VIT_03s0091g00080, S-methyl-5-thioribose kinase in Vitis vinifera [A5AY56]

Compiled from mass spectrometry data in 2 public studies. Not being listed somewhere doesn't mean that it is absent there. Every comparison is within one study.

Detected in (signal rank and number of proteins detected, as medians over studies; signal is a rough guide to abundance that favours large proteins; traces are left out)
leaf petiole	rank 700 of 3900 (1 study)
leaf petiole (Vitis vinifera with Grapevine red blotch virus)	rank 750 of 4000 (1 study)
leaf (Vitis vinifera with Grapevine red blotch virus)	rank 830 of 3000 (1 study)
young leaf	rank 800 of 2400 (1 study)
leaf	rank 890 of 2900 (1 study)
young leaf (Vitis vinifera with Grapevine red blotch virus)	rank 840 of 2400 (1 study)

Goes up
berry mesocarp of Niagara Rosada grapevine | veraison vs pre-veraison | 1.9× (n=3)
berry mesocarp of Niagara Rosada grapevine | post-veraison vs pre-veraison | 1.8× (n=3)